# Phosphoproteome of heat-shocked versus exponentially growing Saccharomyces cerevisiae (rows 1–394 of 1182)

Budding yeast growing exponentially in synthetic defined medium were compared with cells exposed to heat shock, both without inhibitor, using TiO2-enriched phosphopeptides from whole-cell digests. Heat shock triggers the environmental stress response, with chaperone induction, reduced translation and lowered growth signalling.

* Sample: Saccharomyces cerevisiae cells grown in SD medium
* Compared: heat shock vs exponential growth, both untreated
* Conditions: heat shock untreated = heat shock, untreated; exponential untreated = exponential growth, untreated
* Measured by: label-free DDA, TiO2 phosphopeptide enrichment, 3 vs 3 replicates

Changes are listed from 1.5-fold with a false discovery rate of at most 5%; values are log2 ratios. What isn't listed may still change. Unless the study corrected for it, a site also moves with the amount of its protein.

Of 3550 phosphorylation sites tested, 570 were higher and 612 lower in “heat shock untreated” than in “exponential untreated”.

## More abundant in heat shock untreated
DED1 S572 [P06634]: +4.9, 2/2 agree, q=0.001; YEF3 T972 [P16521]: +4.8, 3/3 agree, q=4e-05; HSP26 S208 [P15992]: +4.8, 3/3 agree, q=0.0008; HXT2 S11 [P23585]: +4.7, 3/3 agree, q=0.0003; AVT1 S58 [P47082]: +4.6, 3/3 agree, q=0.0002; HSP30 T331 [P25619]: +4.5, 3/3 agree, q=0.0005; HSP26 S211 [P15992]: +4.4, 3/3 agree, q=0.0006; FOL2 T15 [P51601]: +4.4, 3/3 agree, q=0.002; RBL2 S94 [P48606]: +4.3, 2/2 agree, q=0.002.
VID27 S170 [P40157]: +4.2, 3/3 agree, q=0.002; TIF4631 S503 [P39935]: +4.2, 3/3 agree, q=0.002; PCK1 T444 and/or T447 [P10963]: +4.0, 3/3 agree, q=0.0009; YCK2 S69 [P23292]: +4.0, 3/3 agree, q=0.0004; TSL1 S157 [P38427]: +3.8, 3/3 agree, q=0.0009; PBI2 T74 [P0CT04]: +3.7, 3/3 agree, q=0.0006; SSE2 S35 [P32590]: +3.6, 3/3 agree, q=0.001; JSN1 S158 [P47135]: +3.5, 2/2 agree, q=0.003; TIF4631 S502 [P39935]: +3.4, 3/3 agree, q=0.004.
CCC1 S51 [P47818]: +3.4, 3/3 agree, q=0.01; AIM21 S281 [P40563]: +3.4, 3/3 agree, q=0.0007; YDL180W S225 [Q12301]: +3.4, 3/3 agree, q=0.002; DED1 S539 [P06634]: +3.3, 3/3 agree, q=0.0005; PAL1 T23 [Q05518]: +3.3, 3/3 agree, q=0.001; TPO3 T50 [Q06451]: +3.2, 3/3 agree, q=0.001; TMC1 S43 [Q08422]: +3.2, 3/3 agree, q=0.03; FUN12 T386 [P39730]: +3.2, 3/3 agree, q=0.003; AVT1 S50 [P47082]: +3.1, 3/3 agree, q=0.0006.
NOB1 S367 [Q08444]: +3.1, 3/3 agree, q=0.002; FBA1 S56 [P14540]: +3.1, 3/3 agree, q=0.002; ASF1 T265 [P32447]: +3.0, 3/3 agree, q=0.004; TMA46 S130 [Q12000]: +3.0, 3/3 agree, q=0.0007; SIP1 T85 [P32578]: +3.0, 2/2 agree, q=0.006; TPO3 T52 [Q06451]: +3.0, 3/3 agree, q=0.0009; PDR16 T350 [P53860]: +3.0, 3/3 agree, q=0.001; BUD3 S1110 [P25558]: +3.0, 3/3 agree, q=0.002; CYR1 S540 [P08678]: +2.9, 3/3 agree, q=0.001.
AVT4 S50 [P50944]: +2.9, 3/3 agree, q=0.002; TPM1 S109 [P17536]: +2.9, 3/3 agree, q=0.002; PKH2 S988 and/or S992 [Q12236]: +2.9, 3/3 agree, q=0.002; KIN2 S151 [P13186]: +2.9, 3/3 agree, q=0.0006; BFR2 S10 [Q06631]: +2.9, 3/3 agree, q=0.002; MYO2 T1132 [P19524]: +2.8, 3/3 agree, q=0.001; ENB1 S16 [Q08299]: +2.8, 3/3 agree, q=0.001; YHR097C T223 [P38809]: +2.8, 3/3 agree, q=0.006; SSL1 S9 [Q04673]: +2.8, 3/3 agree, q=0.01.
NVJ1 S156 [P38881]: +2.7, 3/3 agree, q=0.002; YGR237C S667 [P50089]: +2.7, 3/3 agree, q=0.01; ECM3 T314 [Q99252]: +2.7, 2/2 agree, q=0.006; AIM21 S257 [P40563]: +2.7, 3/3 agree, q=0.007; AVT3 S121 [P36062]: +2.7, 3/3 agree, q=0.0006; FUN26 S27 [P31381]: +2.7, 3/3 agree, q=0.005; TPO3 S55 [Q06451]: +2.6, 3/3 agree, q=0.0008; AKL1 S10 [P38080]: +2.6, 3/3 agree, q=0.0005; BZZ1 S472 [P38822]: +2.6, 3/3 agree, q=0.003.
IPT1 S380 [P38954]: +2.6, 3/3 agree, q=0.02; HYP2 S74 [P23301]: +2.5, 3/3 agree, q=0.01; NOT3 S344 [P06102]: +2.5, 3/3 agree, q=0.01; HRK1 S472 [Q08732]: +2.5, 3/3 agree, q=0.02; RTC4 S53 [P53850]: +2.5, 3/3 agree, q=0.002; TSL1 S155 [P38427]: +2.5, 3/3 agree, q=0.001; MSS4 T659 [P38994]: +2.5, 3/3 agree, q=0.009; CDC33 T22 [P07260]: +2.5, 3/3 agree, q=0.03; YGR250C S485 [P53316]: +2.5, 3/3 agree, q=0.008.
SCP160 T50 [P06105]: +2.5, 3/3 agree, q=0.0008; TIF4631 T181 [P39935]: +2.4, 3/3 agree, q=0.004; SEG2 S504 [P34250]: +2.4, 3/3 agree, q=0.01; SEG2 S507 [P34250]: +2.4, 3/3 agree, q=0.01; DBP5 S25 [P20449]: +2.4, 3/3 agree, q=0.02; PIB2 S97 [P53191]: +2.4, 3/3 agree, q=0.003; PDR16 S349 [P53860]: +2.4, 3/3 agree, q=0.05; PST2 S175 [Q12335]: +2.4, 3/3 agree, q=0.001; FMN1 Y147 [Q03778]: +2.4, 3/3 agree, q=0.004.
NOP7 T308 [P53261]: +2.4, 3/3 agree, q=0.002; TFC6 S27 [Q06339]: +2.3, 3/3 agree, q=0.02; HSP104 S206 [P31539]: +2.3, 3/3 agree, q=0.008; HBT1 S962 [Q07653]: +2.3, 3/3 agree, q=0.004; HEH2 S205 [Q03281]: +2.3, 3/3 agree, q=0.03; CYR1 S562 [P08678]: +2.3, 3/3 agree, q=0.003; CYK3 S354 [Q07533]: +2.3, 3/3 agree, q=0.007; HXT2 T16 [P23585]: +2.3, 3/3 agree, q=0.02; CTR9 S1015 [P89105]: +2.3, 2/2 agree, q=0.01.
LSP1 S59 [Q12230]: +2.3, 3/3 agree, q=0.0008; PDC1 T353 [P06169]: +2.3, 3/3 agree, q=0.02; SML1 S87 [Q04964]: +2.3, 3/3 agree, q=0.008; FAR11 S109 [P53917]: +2.3, 3/3 agree, q=0.003; NUR1 S441 [Q12066]: +2.3, 3/3 agree, q=0.002; PDR16 S346 [P53860]: +2.2, 3/3 agree, q=0.008; PEX19 S53 [Q07418]: +2.2, 2/2 agree, q=0.02; UBP1 S755 [P25037]: +2.2, 3/3 agree, q=0.002; AKL1 S1050 [P38080]: +2.2, 3/3 agree, q=0.01.
WSC2 S455 and/or S458 [P53832]: +2.2, 2/2 agree, q=0.03; SIP1 S494 [P32578]: +2.2, 3/3 agree, q=0.003; SEC7 T791 [P11075]: +2.2, 3/3 agree, q=0.002; SPT5 S219 [P27692]: +2.2, 3/3 agree, q=0.004; VIP1 S77 [Q06685]: +2.2, 3/3 agree, q=0.002; RAM1 S38 [P22007]: +2.2, 3/3 agree, q=0.006; GIP3 S1028 [Q03016]: +2.2, 3/3 agree, q=0.003; FAB1 S1938 [P34756]: +2.2, 3/3 agree, q=0.01.

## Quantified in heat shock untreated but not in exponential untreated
HSP30 T315 [P25619]: 3/3 replicates; CDC19 S22 [P00549]: 3/3 replicates; SKG6 S137 [P32900]: 3/3 replicates; YLR257W S7 [Q06146]: 3/3 replicates; SSA1 S551 [P10591]: 3/3 replicates; SCS2 S153 [P40075]: 3/3 replicates; BTN2 S30 [P53286]: 3/3 replicates; CYR1 S60 [P08678]: 3/3 replicates; FUN30 S28 [P31380]: 3/3 replicates; ESS1 S109 [P22696]: 3/3 replicates; CYR1 S63 [P08678]: 3/3 replicates; SPT5 S1043 [P27692]: 3/3 replicates; AIM3 S847 [P38266]: 3/3 replicates; RCK2 S187 [P38623]: 3/3 replicates; SUM1 T697 [P46676]: 3/3 replicates; GIN4 S429 [Q12263]: 3/3 replicates; PDC1 S526 [P06169]: 3/3 replicates.
SRP101 S235 [P32916]: 3/3 replicates; LIA1 S126 [P47120]: 3/3 replicates; MRPL49 S146 [P40858]: 3/3 replicates; PDC1 T522 [P06169]: 3/3 replicates; YKR018C S246 [P36114]: 3/3 replicates; STE20 S206 [Q03497]: 3/3 replicates; TRZ1 S824 [P36159]: 3/3 replicates; SEC7 S809 [P11075]: 3/3 replicates; SYF2 S61 [P53277]: 3/3 replicates; SKG6 S157 and/or S160 and/or S161 [P32900]: 3/3 replicates; ALY2 S155 [P47029]: 3/3 replicates; SEC7 S1752 [P11075]: 3/3 replicates; BUD3 T1504 [P25558]: 3/3 replicates; YEF3 S642 [P16521]: 3/3 replicates; PAB1 T102 [P04147]: 3/3 replicates; YTA7 S241 [P40340]: 3/3 replicates; VPS30 T142 [Q02948]: 3/3 replicates.
AVT1 S64 [P47082]: 3/3 replicates; WAR1 S126 [Q03631]: 3/3 replicates; NOT3 S348 [P06102]: 3/3 replicates; NOP4 S141 [P37838]: 3/3 replicates; SIP2 S133 [P34164]: 3/3 replicates; NOP13 T105 [P53883]: 3/3 replicates; NUM1 S648 [Q00402]: 3/3 replicates; ESS1 S161 [P22696]: 3/3 replicates; DED1 S218 [P06634]: 3/3 replicates; PSP2 S329 and/or T333 [P50109]: 3/3 replicates; TCO89 S120 [Q08921]: 3/3 replicates; RTS3 S238 [P53289]: 3/3 replicates; SRC1 S290 [Q03707]: 3/3 replicates; RPS9A S184 [O13516]: 3/3 replicates; NOP13 S101 [P53883]: 3/3 replicates; ASK10 S944 [P48361]: 3/3 replicates; PIG2 S296 [P40187]: 3/3 replicates.
SRP101 S238 [P32916]: 3/3 replicates; TIF35 S60 and/or S64 [Q04067]: 3/3 replicates; ISF1 S127 [P32488]: 3/3 replicates; SWI6 S160 [P09959]: 3/3 replicates; HSC82 T529 [P15108]: 3/3 replicates; BTN2 S219 [P53286]: 3/3 replicates; PIB2 T50 [P53191]: 3/3 replicates; RPA43 S285 [P46669]: 3/3 replicates; PWP1 S62 [P21304]: 3/3 replicates; TOM70 T228 and/or T232 [P07213]: 3/3 replicates; CYS4 S484 [P32582]: 3/3 replicates; UME6 T99 and/or T103 [P39001]: 3/3 replicates; NVJ2 S714 [Q06833]: 3/3 replicates; CST6 T92 [P40535]: 3/3 replicates; PDR16 S70 [P53860]: 3/3 replicates; NUM1 S2424 [Q00402]: 3/3 replicates; LTE1 S711 [P07866]: 3/3 replicates.
MSC3 S658 [Q05812]: 3/3 replicates; TAE1 S186 [P38340]: 3/3 replicates; UBA2 S284 and/or T288 [P52488]: 3/3 replicates; SEC16 S370 [P48415]: 3/3 replicates; MET4 T302 [P32389]: 3/3 replicates; OLA1 S119 [P38219]: 3/3 replicates; RIM15 S1557 [P43565]: 3/3 replicates; RTS3 S51 [P53289]: 3/3 replicates; TNA1 T67 [P53322]: 3/3 replicates; DCS2 S60 [Q12123]: 3/3 replicates; DCS2 S63 [Q12123]: 3/3 replicates; WAR1 T128 [Q03631]: 3/3 replicates; RRP5 S188 [Q05022]: 3/3 replicates; RPB2 T916 [P08518]: 3/3 replicates; KIN1 S534 [P13185]: 3/3 replicates; YOL036W S371 [Q08206]: 3/3 replicates; YGR237C S234 [P50089]: 3/3 replicates.
GLO3 S166 [P38682]: 3/3 replicates; MLP1 S333 [Q02455]: 3/3 replicates; SPP41 S769 and/or S772 [P38904]: 3/3 replicates; MCM4 S68 [P30665]: 3/3 replicates; TSA1 T174 [P34760]: 3/3 replicates; GRS1 S476 [P38088]: 3/3 replicates; OSH2 T783 [Q12451]: 3/3 replicates; GUA1 S132 [P38625]: 3/3 replicates; UBP6 S470 [P43593]: 3/3 replicates; YRA1 S8 [Q12159]: 3/3 replicates; MRC1 T609 [P25588]: 3/3 replicates; EDE1 S1161 [P34216]: 3/3 replicates; SEA4 S123 [P38164]: 3/3 replicates; RTS3 S55 [P53289]: 3/3 replicates.

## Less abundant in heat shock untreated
SIC1 S201 [P38634]: -5.0, 3/3 agree, q=0.0003; ICS2 S124 [P38284]: -4.7, 3/3 agree, q=0.002; ICS2 S122 [P38284]: -4.6, 2/2 agree, q=0.001; SST2 S592 [P11972]: -4.4, 2/2 agree, q=0.01; SSD1 S152 [P24276]: -4.2, 3/3 agree, q=0.002; SVL3 S662 [Q03088]: -4.1, 3/3 agree, q=0.0002; UGP1 S11 [P32861]: -4.1, 3/3 agree, q=0.0005; MDG1 S297 [P53885]: -4.1, 3/3 agree, q=0.0003; GAL11 S767 [P19659]: -4.1, 3/3 agree, q=0.001; PAR32 S47 [Q12515]: -4.1, 3/3 agree, q=0.03; TOD6 S226 [P34219]: -4.0, 3/3 agree, q=0.0002; PIN4 S197 [P34217]: -3.9, 2/2 agree, q=0.001; PSK2 T118 [Q08217]: -3.9, 2/2 agree, q=0.002.
SEG1 S895 [Q04279]: -3.8, 3/3 agree, q=0.0008; YLR257W T8 [Q06146]: -3.8, 3/3 agree, q=0.0003; BEM1 S33 [P29366]: -3.8, 3/3 agree, q=0.001; SRC1 S79 [Q03707]: -3.7, 2/2 agree, q=0.002; TDA11 S263 [P38854]: -3.7, 3/3 agree, q=0.0005; PAM1 S552 [P37304]: -3.7, 3/3 agree, q=0.0004; SEG1 S898 [Q04279]: -3.7, 3/3 agree, q=0.0009; RSC30 S135 [P38781]: -3.6, 2/2 agree, q=0.003; SAC3 S1181 [P46674]: -3.5, 3/3 agree, q=0.001; MON2 S564 [P48563]: -3.5, 2/2 agree, q=0.001; HCM1 S496 [P25364]: -3.5, 2/2 agree, q=0.001; YMR295C S14 [Q03559]: -3.5, 3/3 agree, q=0.007; RGA2 S763 [Q06407]: -3.3, 2/2 agree, q=0.003.
PAM1 S664 [P37304]: -3.3, 3/3 agree, q=0.002; KIN1 S973 [P13185]: -3.3, 3/3 agree, q=0.002; ITR1 S46 [P30605]: -3.2, 3/3 agree, q=0.0005; INP53 S986 [Q12271]: -3.2, 3/3 agree, q=0.0004; EIS1 T720 [Q05050]: -3.2, 3/3 agree, q=0.001; HCM1 T486 [P25364]: -3.2, 2/2 agree, q=0.001; SEC7 S1220 [P11075]: -3.2, 3/3 agree, q=0.05; SEC16 S663 [P48415]: -3.2, 3/3 agree, q=0.0009; YMR124W S297 [P39523]: -3.1, 3/3 agree, q=0.0008; BOI2 S723 [P39969]: -3.1, 3/3 agree, q=0.001; SLA1 S486 [P32790]: -3.1, 3/3 agree, q=0.006; IRA2 S631 [P19158]: -3.1, 3/3 agree, q=0.002; STE20 S576 [Q03497]: -3.1, 2/2 agree, q=0.004.
ESC1 S1326 [Q03661]: -3.1, 3/3 agree, q=0.0009; SSD1 S155 [P24276]: -3.1, 3/3 agree, q=0.004; BOI2 S683 [P39969]: -3.0, 3/3 agree, q=0.03; PAM1 S659 [P37304]: -3.0, 3/3 agree, q=0.0006; PXL1 S135 [P36166]: -3.0, 3/3 agree, q=0.001; ENT1 S328 [Q12518]: -2.9, 3/3 agree, q=0.0004; CYR1 S1646 [P08678]: -2.9, 3/3 agree, q=0.007; RCK2 S46 [P38623]: -2.9, 3/3 agree, q=0.05; NUP60 S171 [P39705]: -2.9, 3/3 agree, q=0.0009; FUI1 S42 [P38196]: -2.9, 3/3 agree, q=0.0009; CDC24 S729 [P11433]: -2.9, 2/2 agree, q=0.002; ROM2 S207 [P51862]: -2.9, 2/2 agree, q=0.006; IZH2 S10 [Q12442]: -2.9, 2/2 agree, q=0.03.
YMR124W S348 [P39523]: -2.9, 3/3 agree, q=0.001; BOI1 S540 [P38041]: -2.9, 3/3 agree, q=0.006; SEC4 S11 [P07560]: -2.8, 3/3 agree, q=0.002; BBC1 S634 [P47068]: -2.8, 3/3 agree, q=0.004; DIG2 S84 [Q03373]: -2.8, 2/2 agree, q=0.01; SEC31 S992 [P38968]: -2.8, 3/3 agree, q=0.001; EDE1 S249 [P34216]: -2.8, 3/3 agree, q=0.003; BUL2 T22 [Q03758]: -2.8, 3/3 agree, q=0.002; PIN4 S466 [P34217]: -2.8, 3/3 agree, q=0.01; CKI1 S14 [P20485]: -2.7, 2/2 agree, q=0.002; ORM1 S29 [P53224]: -2.7, 3/3 agree, q=0.001; BIM1 S148 [P40013]: -2.7, 3/3 agree, q=0.001; YDR239C S74 [Q03780]: -2.7, 3/3 agree, q=0.002.
LDB19 T707 [Q12502]: -2.7, 2/2 agree, q=0.006; TAT1 S18 [P38085]: -2.7, 3/3 agree, q=0.006; NET1 S744 [P47035]: -2.7, 3/3 agree, q=0.002; TAF12 S286 [Q03761]: -2.7, 3/3 agree, q=0.002; STB1 T99 [P42845]: -2.7, 3/3 agree, q=0.002; PAT1 S456 [P25644]: -2.7, 2/2 agree, q=0.003; VTC3 S592 [Q02725]: -2.7, 3/3 agree, q=0.001; RGA2 S770 [Q06407]: -2.7, 2/2 agree, q=0.005; TAT1 S13 [P38085]: -2.7, 3/3 agree, q=0.001; STE20 T555 [Q03497]: -2.7, 3/3 agree, q=0.006; AXL2 S730 [P38928]: -2.7, 3/3 agree, q=0.009; MRS6 S470 [P32864]: -2.6, 3/3 agree, q=0.0009; BUL1 S70 [P48524]: -2.6, 2/2 agree, q=0.002.
MON2 S567 [P48563]: -2.6, 2/2 agree, q=0.005; YPL150W S441 [Q12152]: -2.6, 3/3 agree, q=0.02; SGM1 S27 [P47166]: -2.6, 2/2 agree, q=0.007; GYP1 S87 [Q08484]: -2.6, 2/2 agree, q=0.02; SPA2 S958 [P23201]: -2.6, 2/2 agree, q=0.04; RFX1 S173 [P48743]: -2.6, 2/2 agree, q=0.006; RAS1 S268 and/or S271 [P01119]: -2.6, 3/3 agree, q=0.002; SFL1 S599 [P20134]: -2.6, 2/2 agree, q=0.002; SEC31 S988 [P38968]: -2.5, 3/3 agree, q=0.002; MYO5 S1027 [Q04439]: -2.5, 2/2 agree, q=0.004; CDC3 S503 [P32457]: -2.5, 3/3 agree, q=0.003; YCK3 S48 [P39962]: -2.5, 2/2 agree, q=0.003; SEC16 S681 [P48415]: -2.5, 3/3 agree, q=0.003.
HPR1 S673 [P17629]: -2.5, 3/3 agree, q=0.001; TAT1 S80 [P38085]: -2.5, 3/3 agree, q=0.001; BEM3 S206 [P32873]: -2.5, 3/3 agree, q=0.02; BUD6 S347 [P41697]: -2.5, 3/3 agree, q=0.03; BOI2 S489 [P39969]: -2.5, 3/3 agree, q=0.002; NSG2 S93 [P53898]: -2.5, 3/3 agree, q=0.004; TEC1 T476 [P18412]: -2.5, 2/2 agree, q=0.008.

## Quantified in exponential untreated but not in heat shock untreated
GYP5 S834 [Q12344]: 3/3 replicates; MPT5 S674 [P39016]: 3/3 replicates; SEC3 S43 [P33332]: 3/3 replicates; SHO1 T184 [P40073]: 3/3 replicates; DIG1 S395 [Q03063]: 3/3 replicates; SEC16 S674 [P48415]: 3/3 replicates; PUF3 S86 [Q07807]: 3/3 replicates; NTE1 S632 [Q04958]: 3/3 replicates; PUF3 T89 [Q07807]: 3/3 replicates; MSC3 S389 [Q05812]: 3/3 replicates; BOI1 S359 [P38041]: 3/3 replicates; HAA1 S231 [Q12753]: 3/3 replicates.
RPH1 S689 [P39956]: 3/3 replicates; BBC1 S638 [P47068]: 3/3 replicates; SIP2 S136 [P34164]: 3/3 replicates; AQR1 S6 and/or T9 [P53943]: 3/3 replicates; UME6 S645 [P39001]: 3/3 replicates; KAR3 S66 [P17119]: 3/3 replicates; MYO5 S357 [Q04439]: 3/3 replicates; ACF4 S9 [P47129]: 3/3 replicates; RAX1 S10 [Q08760]: 3/3 replicates; TDH3 T152 [P00359]: 3/3 replicates; SEC16 S840 [P48415]: 3/3 replicates; MSC3 S46 [Q05812]: 3/3 replicates.
BOP3 S231 [P53958]: 3/3 replicates; MOT1 S677 [P32333]: 3/3 replicates; NET1 S60 [P47035]: 3/3 replicates; VMA2 T501 [P16140]: 3/3 replicates; PXL1 S53 [P36166]: 3/3 replicates; ALR1 S19 [Q08269]: 3/3 replicates; ESC1 T1360 and/or S1364 [Q03661]: 3/3 replicates; BUD3 S1500 [P25558]: 3/3 replicates; NET1 S611 [P47035]: 3/3 replicates; PIL1 S16 [P53252]: 3/3 replicates; DIG1 S126 [Q03063]: 3/3 replicates; CRN1 T466 [Q06440]: 3/3 replicates.
POG1 S314 [P40473]: 3/3 replicates; PTR2 S45 [P32901]: 3/3 replicates; DDC1 S495 [Q08949]: 3/3 replicates; HCM1 S453 [P25364]: 3/3 replicates; MSC3 T50 [Q05812]: 3/3 replicates; END3 S276 [P39013]: 3/3 replicates; LRE1 S276 [P25579]: 3/3 replicates; BUL2 S68 [Q03758]: 3/3 replicates; MDR1 S874 [P53258]: 3/3 replicates; MDR1 S871 [P53258]: 3/3 replicates; TDA11 S267 [P38854]: 3/3 replicates; PXL1 S303 [P36166]: 3/3 replicates.
YJR056C S221 [P47115]: 3/3 replicates; NET1 S48 [P47035]: 3/3 replicates; MCM4 S69 [P30665]: 3/3 replicates; KIP2 S72 [P28743]: 3/3 replicates; SWI4 S166 and/or T173 [P25302]: 3/3 replicates; KEL1 S596 [P38853]: 3/3 replicates; PKH3 S696 [Q03306]: 3/3 replicates; CIN5 S99 [P40917]: 3/3 replicates; NUP60 S81 [P39705]: 3/3 replicates; GYP1 S69 [Q08484]: 3/3 replicates; PAL1 S64 [Q05518]: 3/3 replicates; UGP1 Y13 [P32861]: 3/3 replicates.
FIR1 S450 [P40020]: 3/3 replicates; MLF3 S74 [P32047]: 3/3 replicates; SWI6 S170 [P09959]: 3/3 replicates; EDE1 T1307 [P34216]: 3/3 replicates; FRK1 S439 [Q03002]: 3/3 replicates; EIS1 S171 [Q05050]: 3/3 replicates; BSP1 S79 [Q06604]: 3/3 replicates; SKN1 S196 [P33336]: 3/3 replicates; BUD6 S296 [P41697]: 3/3 replicates; EIS1 S168 [Q05050]: 3/3 replicates; PXL1 S46 and/or S50 [P36166]: 3/3 replicates; PEF1 S55 [P53238]: 3/3 replicates.
SKN1 S200 [P33336]: 3/3 replicates; MSB2 S1300 [P32334]: 3/3 replicates; CDC25 S596 [P04821]: 3/3 replicates; GDS1 S423 [P41913]: 3/3 replicates; FAB1 S506 [P34756]: 3/3 replicates; UPC2 S519 [Q12151]: 3/3 replicates; RCN2 S110 [Q12044]: 3/3 replicates; BEM1 S21 [P29366]: 3/3 replicates; SIP5 S182 [P40210]: 3/3 replicates; PSK1 S608 [P31374]: 3/3 replicates; NUP60 S246 [P39705]: 3/3 replicates; CIN8 S972 [P27895]: 3/3 replicates.
SKG6 S369 [P32900]: 3/3 replicates; SDH8 S95 [P38345]: 3/3 replicates; SHE1 S165 [P38200]: 3/3 replicates; CHD1 T1302 [P32657]: 3/3 replicates; ESC1 T500 [Q03661]: 3/3 replicates; KRE6 S95 [P32486]: 3/3 replicates; SVL3 S667 [Q03088]: 3/3 replicates; TCB3 S1335 [Q03640]: 3/3 replicates; HSL1 S880 [P34244]: 3/3 replicates; ZRG17 S187 and/or S188 [P53735]: 3/3 replicates; YCS4 S475 [Q06156]: 3/3 replicates; RCR2 S196 [Q03446]: 3/3 replicates.
KKQ8 S19 [P36004]: 3/3 replicates; GLN3 S289 [P18494]: 3/3 replicates; ACF4 S165 [P47129]: 3/3 replicates.

Sites on the heat shock proteins HSP26, HSP30 and SSE2 and on the trehalose synthase subunit TSL1 rise, and two sites on adenylate cyclase CYR1 are detected only after heat shock. S201 of the CDK inhibitor SIC1 and sites on the eisosome protein SEG1 fall. Site intensities are not corrected for protein amount, so induced proteins such as HSP26 partly rise through abundance.